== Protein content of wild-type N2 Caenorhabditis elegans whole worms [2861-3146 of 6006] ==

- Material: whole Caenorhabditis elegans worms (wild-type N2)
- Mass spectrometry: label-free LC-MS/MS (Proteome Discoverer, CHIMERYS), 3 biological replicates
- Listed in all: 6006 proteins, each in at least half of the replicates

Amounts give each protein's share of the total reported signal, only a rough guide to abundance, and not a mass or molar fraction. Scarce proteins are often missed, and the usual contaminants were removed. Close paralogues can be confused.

- CELE_ZK228.3 (Acetyltransf_18 domain-containing protein) [17 ppm]
- 5N226 (Alpha-2-MRAP_C domain-containing protein) [17 ppm]
- rund-1 (RUN domain-containing protein) [17 ppm]
- lars-2 (leucine--tRNA ligase) [17 ppm]
- pek-1 (Eukaryotic translation initiation factor 2-alpha kinase pek-1) [17 ppm]
- plc-4 (Phosphoinositide phospholipase C) [17 ppm]
- strl-1 (Steroidogenic acute regulatory-like protein 1) [17 ppm]
- clec-47 (C-type lectin domain-containing protein) [17 ppm]
- thoc-2 (THO complex subunit 2) [17 ppm]
- lec-12 (Galectin) [17 ppm]
- ncbp-2 (Nuclear cap-binding protein subunit 2) [17 ppm]
- atg-4.1 (Cysteine protease atg-4.1) [17 ppm]
- CELE_Y48G8AL.13 (TLC domain-containing protein) [17 ppm]
- elo-5 (Long chain fatty acid elongase 5) [17 ppm]
- C46F11.4 (RNA helicase) [17 ppm]
- B0564.2 (Fe2OG dioxygenase domain-containing protein) [17 ppm]
- CELE_Y92H12A.2 (E3 ubiquitin-protein ligase) [17 ppm]
- npp-2 (Nuclear pore complex protein Nup85) [17 ppm]
- bmk-1 (Kinesin-like protein) [17 ppm]
- CELE_Y73C8B.3 (AB hydrolase-1 domain-containing protein) [17 ppm]
- CELE_F54C9.3 (Ovule protein) [17 ppm]
- CELE_K08D8.6 (CUB_2 domain-containing protein) [17 ppm]
- CELE_F22G12.5 (DHR-2 domain-containing protein) [17 ppm]
- B0495.9 (Uncharacterized protein B0495.9) [17 ppm]
- fahd-1 (Oxaloacetate tautomerase fahd-1, mitochondrial) [17 ppm]
- lgc-34 (Neur_chan_LBD domain-containing protein) [17 ppm]
- CELE_K07E3.1 (Prion-like-(Q/N-rich)-domain-bearing protein) [17 ppm]
- sep-1 (Separin homolog sep-1) [17 ppm]
- CELE_W06E11.1 (RNB domain-containing protein) [17 ppm]
- fmo-5 (Flavin-containing monooxygenase) [17 ppm]
- pssy-1 (Phosphatidylserine synthase) [17 ppm]
- F12F6.7 (Probable DNA polymerase delta small subunit) [17 ppm]
- pxn-1 (Peroxidasin homolog pxn-1) [17 ppm]
- hum-1 (Heavy chain, Unconventional Myosin) [17 ppm]
- mans-1 (alpha-1,2-Mannosidase) [17 ppm]
- mrps-18a (Mitochondrial Ribosomal Protein, Small) [17 ppm]
- cest-32 (Carboxylic ester hydrolase) [17 ppm]
- dapk-1 (Death-associated protein kinase dapk-1) [17 ppm]
- metl-17 (MEthylTransferase Like) [17 ppm]
- dph-2 (2-(3-amino-3-carboxypropyl)histidine synthase subunit 2) [17 ppm]
- ddo-3 (D-aspartate oxidase 3) [16 ppm]
- tub-1 (Tubby protein homolog 1) [16 ppm]
- B0416.5 (Uncharacterized protein B0416.5) [16 ppm]
- unc-37 (Transcription factor unc-37) [16 ppm]
- algn-11 (GDP-Man:Man(3)GlcNAc(2)-PP-Dol alpha-1,2-mannosyltransferase) [16 ppm]
- aqp-4 (AQuaPorin or aquaglyceroporin related) [16 ppm]
- aly-2 (FoP_duplication domain-containing protein) [16 ppm]
- dpy-26 (Condensin complex subunit dpy-26) [16 ppm]
- exos-9 (Exosome complex component RRP45) [16 ppm]
- CELE_K11H12.8 (Growth hormone-inducible transmembrane protein) [16 ppm]
- haf-2 (HAlF transporter (PGP related)) [16 ppm]
- hil-3 (Histone H1.3) [16 ppm]
- mrpl-14 (60S ribosomal protein L23) [16 ppm]
- tdp-1 (Tar DNA-binding protein homolog 1) [16 ppm]
- npp-19 (Nucleoporin NUP35) [16 ppm]
- pix-1 (PIX (PAK (p21-activated kinase) Interacting eXchange factor) homolog) [16 ppm]
- popl-4 (Ribonuclease P protein subunit p29) [16 ppm]
- mut-7 (Exonuclease mut-7) [16 ppm]
- F09E5.8 (Pyridoxal phosphate homeostasis protein) [16 ppm]
- cyn-4 (Peptidyl-prolyl cis-trans isomerase 4) [16 ppm]
- CELE_T23G7.3 (G-patch domain-containing protein) [16 ppm]
- gcc-2 (GRIP and coiled-coil domain-containing protein 2) [16 ppm]
- hrg-10 (Heme Responsive protein) [16 ppm]
- col-117 (COLlagen structural) [16 ppm]
- acl-2 (Putative 1-acyl-sn-glycerol-3-phosphate acyltransferase acl-2) [16 ppm]
- C35D10.1 (ER membrane protein complex subunit 7 homolog) [16 ppm]
- zig-9 (Ig-like domain-containing protein) [16 ppm]
- CELE_Y17G7B.12 (RNA exonuclease 4) [16 ppm]
- fkb-7 (peptidylprolyl isomerase) [16 ppm]
- fitm-2 (Acyl-coenzyme A diphosphatase FITM2) [16 ppm]
- pcf-11 (Polyadenylation and cleavage factor homolog 11) [16 ppm]
- ubh-2 (Ubiquitin carboxyl-terminal hydrolase) [16 ppm]
- PRL-1 (Putative prenylated protein tyrosine phosphatase) [16 ppm]
- cdr-6 (CaDmium Responsive) [16 ppm]
- CELE_R09F10.8 (DOMON domain-containing protein) [16 ppm]
- ndg-4 (NRF domain-containing protein) [16 ppm]
- sacy-1 (RNA helicase) [16 ppm]
- ddl-3 (Daf-16-Dependent Longevity (WT but not daf-16 lifespan increased)) [16 ppm]
- nuaf-3 (NADH dehydrogenase [ubiquinone] 1 alpha subcomplex assembly factor 3) [16 ppm]
- gut-2 (U6 snRNA-associated Sm-like protein LSm2) [16 ppm]
- chmp-7 (Charged Multivesicular Body Protein homolog) [16 ppm]
- lin-61 (Protein lin-61) [16 ppm]
- cdk-12 (Cyclin-dependent kinase 12) [16 ppm]
- glna-1 (glutaminase) [16 ppm]
- ptr-23 (SSD domain-containing protein) [16 ppm]
- mat-1 (Cell division cycle protein 27 homolog) [16 ppm]
- ints-3 (SOSS complex subunit A homolog) [16 ppm]
- gob-1 (Trehalose-phosphatase) [16 ppm]
- trx-4 (Thioredoxin) [16 ppm]
- stam-1 (Signal transducing adapter molecule 1) [16 ppm]
- wwp-1 (E3 ubiquitin-protein ligase wwp-1) [16 ppm]
- abhd-11.2 (AB hydrolase-1 domain-containing protein) [16 ppm]
- dhs-1 (DeHydrogenases, Short chain) [16 ppm]
- leo-1 (RNA polymerase-associated protein LEO1) [16 ppm]
- pap-1 (Poly(A) polymerase) [16 ppm]
- chpf-1 (Calcineurin-like EF-Hand Protein Family member) [16 ppm]
- cyp-25a2 (CYtochrome P450 family) [16 ppm]
- CELE_F44E7.9 (Rab5-interacting protein) [16 ppm]
- aps-2 (AP complex subunit sigma) [16 ppm]
- dcs-1 (m7GpppX diphosphatase) [16 ppm]
- skr-7 (Skp1-related protein) [16 ppm]
- vps-36 (Vacuolar protein-sorting-associated protein 36) [16 ppm]
- CELE_Y43F8C.7 (ER membrane protein complex subunit 10) [16 ppm]
- pid-2 (Protein pid-2) [16 ppm]
- clec-50 (C-type LECtin) [16 ppm]
- C49F8.3 (DB domain-containing protein) [16 ppm]
- ttr-30 (TransThyretin-Related family domain) [16 ppm]
- C25A11.2 (BTB domain-containing protein) [16 ppm]
- CELE_K05C4.5 (WD_REPEATS_REGION domain-containing protein) [16 ppm]
- mex-1 (Muscle EXcess) [16 ppm]
- bca-2 (Carbonic anhydrase) [16 ppm]
- kin-29 (Serine/threonine-protein kinase kin-29) [16 ppm]
- CELE_Y71H2AM.20 (Serine/threonine-protein phosphatase 2A activator) [16 ppm]
- pxl-1 (Paxillin homolog 1) [16 ppm]
- eak-7 (TLDc domain-containing protein) [15 ppm]
- F25B5.3 (Putative cytosolic 5'-nucleotidase 3) [15 ppm]
- stdh-1 (Putative steroid dehydrogenase 1) [15 ppm]
- CELE_Y75B8A.19 (RING-type E3 ubiquitin transferase) [15 ppm]
- qns-1 (Glutamine-dependent NAD(+) synthetase) [15 ppm]
- ppfr-4 (Serine/threonine-protein phosphatase 4 regulatory subunit ppfr-4) [15 ppm]
- pld-1 (Phospholipase) [15 ppm]
- CELE_Y71H2AM.1 (Probable tRNA N6-adenosine threonylcarbamoyltransferase) [15 ppm]
- CELE_Y17G7B.3 (Lactamase_B domain-containing protein) [15 ppm]
- mrp-1 (Multidrug resistance-associated protein lethal(2)03659) [15 ppm]
- rgr-1 (Mediator of RNA polymerase II transcription subunit 14) [15 ppm]
- CELE_F46H5.2 (Protein kinase domain-containing protein) [15 ppm]
- nstp-4 (UDP-N-acetylglucosamine/UDP-N-acetylgalactosamine transporter nstp-4) [15 ppm]
- pitr-1 (Phosphate transporter) [15 ppm]
- tag-96 (GHMP_kinases_C domain-containing protein) [15 ppm]
- CELE_W02D9.2 (Protein YIPF) [15 ppm]
- mms-19 (MMS19 nucleotide excision repair protein) [15 ppm]
- sac-1 (SAC domain-containing protein) [15 ppm]
- rskn-1 (Ribosomal protein S6 kinase) [15 ppm]
- C01G10.7 (HpcH_HpaI domain-containing protein) [15 ppm]
- pde-6 (Probable 3',5'-cyclic phosphodiesterase pde-6) [15 ppm]
- dpy-23 (AP-2 complex subunit mu) [15 ppm]
- E02H1.1 (Probable dimethyladenosine transferase) [15 ppm]
- srp-2 (SERPIN domain-containing protein) [15 ppm]
- coh-3 (Rad21_Rec8 domain-containing protein) [15 ppm]
- C27B7.9 (INSulin related) [15 ppm]
- gst-24 (Glutathione S-Transferase) [15 ppm]
- rsp-8 (RRM domain-containing protein) [15 ppm]
- daf-18 (Phosphatidylinositol 3,4,5-trisphosphate 3-phosphatase and dual-specificity protein phosphatase daf-18) [15 ppm]
- brap-2 (BRCA1-associated protein homolog 2) [15 ppm]
- CELE_F39B2.3 (PKS_ER domain-containing protein) [15 ppm]
- kdin-1 (KAP NTPase domain-containing protein) [15 ppm]
- srap-1 (Serine Rich Adhesion Protein-like) [15 ppm]
- F42A8.1 (Uncharacterized protein F42A8.1) [15 ppm]
- set-26 (Histone-lysine N-methyltransferase set-26) [15 ppm]
- rnst-2 (Ribonuclease T2 protein rnst-2) [15 ppm]
- ckc-1 (Choline Kinase C) [15 ppm]
- lsm-8 (U6 snRNA-associated Sm-like protein LSm8) [15 ppm]
- ing-3 (Inhibitor of growth protein) [15 ppm]
- CELE_ZC449.5 (Proteoglycan 4) [15 ppm]
- CELE_M04C9.3 (Pyroglutamyl-peptidase 1) [15 ppm]
- C08F8.9 (Uncharacterized protein) [15 ppm]
- CELE_F54C9.9 (Protein KRI1 homolog) [15 ppm]
- CELE_F56D5.6 (FK506-binding protein 5-like) [15 ppm]
- CELE_Y66D12A.19 (ArgoN domain-containing protein) [15 ppm]
- cpg-2 (Chondroitin proteoglycan-2) [15 ppm]
- R05D3.12 (Putative DNA topoisomerase 2, mitochondrial) [15 ppm]
- rpb-5 (DNA-directed RNA polymerases I, II, and III subunit RPABC1) [15 ppm]
- tag-153 (NOT2_3_5 domain-containing protein) [15 ppm]
- cec-1 (Chromo domain-containing protein cec-1) [15 ppm]
- nsph-4.2 (Nematode Specific Peptide family) [15 ppm]
- lex-1 (Tat-binding homolog 7) [15 ppm]
- lit-1 (Serine/threonine kinase NLK) [15 ppm]
- hpo-35 (PB1 domain-containing protein) [15 ppm]
- drh-1 (Dicer-related helicase) [15 ppm]
- let-611 (DNA-directed RNA polymerase III subunit RPC3) [15 ppm]
- ttr-5 (Transthyretin-like protein 5) [15 ppm]
- tat-5 (Phospholipid-transporting ATPase) [15 ppm]
- rbg-1 (Rab3 GTPase-activating protein catalytic subunit) [15 ppm]
- CELE_F10G7.10 (E3 ubiquitin-protein ligase) [15 ppm]
- pad-1 (Protein pad-1) [15 ppm]
- Y18D10A.9 (Probable cytosolic iron-sulfur protein assembly protein CIAO1 homolog) [15 ppm]
- rbm-25 (PWI domain-containing protein) [15 ppm]
- sem-5 (Sex muscle abnormal protein 5) [15 ppm]
- magu-4 (MAGUK family) [15 ppm]
- ptc-1 (Protein patched homolog 1) [15 ppm]
- ufc-1 (Ubiquitin-fold modifier-conjugating enzyme 1) [15 ppm]
- soc-2 (Leucine-rich repeat protein soc-2) [15 ppm]
- jmjc-1 (Bifunctional lysine-specific demethylase and histidyl-hydroxylase NO66) [15 ppm]
- nhr-49 (Nuclear hormone receptor family member nhr-49) [15 ppm]
- rab-6.1 (Ras-related protein rab-6.1) [15 ppm]
- mage-1 (Melanoma-Associated-antiGEn homolog) [15 ppm]
- hmr-1 (Cadherin-related hmr-1) [15 ppm]
- rad-50 (Zinc-hook domain-containing protein) [15 ppm]
- C04H5.1 (Multifunctional methyltransferase subunit TRM112-like protein) [15 ppm]
- syx-7 (t-SNARE coiled-coil homology domain-containing protein) [15 ppm]
- lmtr-5 (Late endosomal/lysosomal adaptor and MAPK and MTOR activator 5) [15 ppm]
- CELE_F33C8.4 (KIF-binding protein) [15 ppm]
- col-106 (Col_cuticle_N domain-containing protein) [15 ppm]
- dod-17 (CUB_2 domain-containing protein) [15 ppm]
- mpc-2 (Probable mitochondrial pyruvate carrier 2) [15 ppm]
- BE0003N10.1 (polyribonucleotide nucleotidyltransferase) [15 ppm]
- selt-1.1 (Thioredoxin reductase-like selenoprotein T homolog selt-1.1) [14 ppm]
- bet-1 (Bromodomain-containing protein bet-1) [14 ppm]
- CELE_F13C5.2 (Bromo domain-containing protein) [14 ppm]
- frm-5.1 (FERM domain (Protein4.1-ezrin-radixin-moesin) family) [14 ppm]
- gba-4 (Putative glucosylceramidase 4) [14 ppm]
- exos-7 (RNase_PH domain-containing protein) [14 ppm]
- zmp-4 (ZnMc domain-containing protein) [14 ppm]
- arf-6 (ADP-ribosylation factor 6) [14 ppm]
- egl-21 (Carboxypeptidase E) [14 ppm]
- C47B2.9 (S4 domain-containing protein) [14 ppm]
- cgef-1 (DH domain-containing protein) [14 ppm]
- C24G6.8 (Probable peptidyl-tRNA hydrolase 2) [14 ppm]
- CELE_F35E12.10 (CUB_2 domain-containing protein) [14 ppm]
- poml-4 (PON (Paraoxonase) and MEC-6 Like) [14 ppm]
- aakb-2 (AMPKBI domain-containing protein) [14 ppm]
- CELE_F42A10.7 (ML domain-containing protein) [14 ppm]
- cec-4 (Chromo domain-containing protein cec-4) [14 ppm]
- CELE_Y105E8A.25 (DH domain-containing protein) [14 ppm]
- cpsf-3 (Cleavage and Polyadenylation Specificity Factor) [14 ppm]
- metl-18 (MEthylTransferase Like) [14 ppm]
- C27F2.4 (Methyltransferase BUD23) [14 ppm]
- pmp-3 (Peroxisomal Membrane Protein related) [14 ppm]
- CELE_Y48C3A.14 (DNA topoisomerase) [14 ppm]
- slc-30a9 (Zinc transporter 9) [14 ppm]
- strd-1 (STE20-related kinase adapter protein strd-1) [14 ppm]
- mrpl-51 (Large ribosomal subunit protein mL51) [14 ppm]
- CELE_Y69H2.7 (ATP-dependent DNA helicase) [14 ppm]
- tric-1B.1 (Trimeric intracellular cation channel type 1B.1) [14 ppm]
- pmk-1 (Mitogen-activated protein kinase pmk-1) [14 ppm]
- nxt-1 (NTF2-related export protein) [14 ppm]
- crh-1 (CREB homolog crh-1) [14 ppm]
- trip-4 (ASC-1) [14 ppm]
- mics-1 (PDZ domain-containing protein) [14 ppm]
- ugt-16 (UDP-glucuronosyltransferase) [14 ppm]
- rpc-25 (RNA Polymerase, Class III (C)) [14 ppm]
- vars-1 (valine--tRNA ligase) [14 ppm]
- C17G10.1 (uS12 prolyl 3-hydroxylase) [14 ppm]
- CELE_R04F11.5 (Mitochondrial import inner membrane translocase subunit Tim29) [14 ppm]
- CELE_T14B4.3 (VWFA domain-containing protein) [14 ppm]
- CELE_F39H12.3 (RIIa domain-containing protein) [14 ppm]
- sec-10 (Exocyst complex component 5) [14 ppm]
- C55A6.12 (THAP4_heme-bd domain-containing protein) [14 ppm]
- CELE_Y97E10AR.6 (BSD domain-containing protein) [14 ppm]
- CELE_ZK858.7 (tRNA (adenine(58)-N(1))-methyltransferase non-catalytic subunit TRM6) [14 ppm]
- psd-1 (Phosphatidylserine decarboxylase proenzyme, mitochondrial) [14 ppm]
- tag-322 (Uncharacterized protein) [14 ppm]
- CELE_R12C12.5 (Charged multivesicular body protein 4b) [14 ppm]
- swsn-9 (Bromo domain-containing protein) [14 ppm]
- thoc-7 (THO Complex (Transcription factor/nuclear export) subunit) [14 ppm]
- acl-5 (PlsC domain-containing protein) [14 ppm]
- abt-4 (ABC Transporter family) [14 ppm]
- CELE_F21C10.10 (Precorrin-2 dehydrogenase) [14 ppm]
- ech-1.1 (Enoyl-CoA Hydratase) [14 ppm]
- prp-38 (Pre-mRNA-splicing factor 38) [14 ppm]
- ugt-45 (glucuronosyltransferase) [14 ppm]
- pph-4.1 (Serine/threonine-protein phosphatase 4 catalytic subunit 1) [14 ppm]
- CELE_W02D3.12 (Succinate dehydrogenase assembly factor 4, mitochondrial) [14 ppm]
- CELE_Y75B8A.24 (1-phosphatidylinositol 4-kinase) [14 ppm]
- tlk-1 (Serine/threonine-protein kinase tousled-like 1) [14 ppm]
- skr-4 (Skp1-related protein) [14 ppm]
- frh-1 (Frataxin, mitochondrial) [14 ppm]
- rab-14 (Ras-related protein Rab-14) [14 ppm]
- C23H5.8 (Reelin domain-containing protein) [14 ppm]
- unc-61 (Septin-type G domain-containing protein) [14 ppm]
- CELE_M28.10 (Flo11 domain-containing protein) [14 ppm]
- rbm-3.1 (RRM domain-containing protein) [14 ppm]
- CELE_F23B12.4 (ShKT domain-containing protein) [14 ppm]
- C18B2.4 (GRAM domain-containing protein) [14 ppm]
- cmtr-1 (Cap-specific mRNA (nucleoside-2'-O-)-methyltransferase 1) [14 ppm]
- orc-4 (ORC (Origin Recognition Complex) subunit) [14 ppm]
- znf-593 (Zinc finger protein 593 homolog) [14 ppm]
- rcs-1 (RING-type domain-containing protein) [14 ppm]
- retr-1 (Retrotransposon-like protein 1) [14 ppm]
- casc-3 (Protein CASC3) [14 ppm]
- ugt-13 (glucuronosyltransferase) [14 ppm]
- F10B5.2 (Protein AAR2 homolog) [14 ppm]
- CELE_F45F2.10 (ANK_REP_REGION domain-containing protein) [14 ppm]
- ndx-6 (Putative nudix hydrolase 6) [14 ppm]
- C09F9.2 (EGF-like domain-containing protein) [14 ppm]
- CELE_F25H9.7 (Succinate dehydrogenase assembly factor 3) [14 ppm]
- mrrf-1 (Ribosome-recycling factor, mitochondrial) [14 ppm]
- timm-17B.1 (Probable mitochondrial import inner membrane translocase subunit tim-17B.1) [13 ppm]
- taf-6.2 (TAF6_C domain-containing protein) [13 ppm]
- dnj-27 (DnaJ homolog subfamily C member 10) [13 ppm]
- mrpl-16 (39S ribosomal protein L16, mitochondrial) [13 ppm]
- nsph-3.1 (Nematode Specific Peptide family) [13 ppm]
- rsr-1 (PWI domain-containing protein) [13 ppm]
- nhr-66 (Nuclear hormone receptor family member nhr-66) [13 ppm]
- ugt-60 (Putative UDP-glucuronosyltransferase ugt-60) [13 ppm]
- CELE_E01A2.1 (GCS light chain) [13 ppm]